Arabidopsis thaliana SKS5 AT1G76160 protein [Q9SGR6]

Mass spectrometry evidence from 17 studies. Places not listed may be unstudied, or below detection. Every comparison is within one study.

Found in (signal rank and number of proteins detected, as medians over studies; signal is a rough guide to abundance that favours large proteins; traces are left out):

• seed; rank 360 of 4600 (2 studies)
• mature pollen; rank 630 of 3700 (1 study)
• leaf trichomes; rank 370 of 940 (1 study)
• root; rank 840 of 2800 (2 studies, 480 to 1200)
• leaf; rank 740 of 1700 (8 studies, middle half 570 to 850)
• shoot; rank 860 of 2100 (2 studies, 360 to 1400)
• whole plant; rank 2500 of 10000 (1 study)

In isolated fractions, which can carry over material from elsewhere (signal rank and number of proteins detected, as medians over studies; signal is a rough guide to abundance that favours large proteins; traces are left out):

• leaf apoplast, apoplastic fluid; rank 17 of 1800 (1 study)
• leaf apoplast, apoplastic fluid (Arabidopsis thaliana with Albugo laibachii); rank 20 of 2000 (1 study)
• leaf apoplast, apoplastic fluid (Arabidopsis thaliana with Albugo candida); rank 27 of 2000 (1 study)
• seed, polysomes; rank 460 of 5300 (1 study)
• seed, monosomes; rank 790 of 6300 (1 study)

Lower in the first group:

• 26 h vs 6 h after imbibition — seeds of Arabidopsis thaliana Col-0 — 1.7× (n=3)
• var1-1 mutant vs wild type, under cold stress at 12 °C — whole Arabidopsis thaliana plants — 1.7× (n=3)